**NEK9 (NIMA-related kinase 9), Equus caballus [ENSECAP00000016371]**

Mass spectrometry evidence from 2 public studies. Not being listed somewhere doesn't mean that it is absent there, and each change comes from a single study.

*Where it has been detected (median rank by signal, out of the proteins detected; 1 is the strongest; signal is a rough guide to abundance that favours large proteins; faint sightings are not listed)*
* left atrium  rank 1700 of 4500 (1 study)
* right atrium  rank 1800 of 4800 (1 study)
* right ventricle  rank 1900 of 4600 (1 study)
* left ventricle  rank 2000 of 4500 (1 study)
* deep digital flexor tendon  rank 2100 of 3900 (1 study)
* superficial digital flexor tendon  rank 2400 of 4600 (1 study)
* common digital extensor tendon  rank 2300 of 3800 (1 study)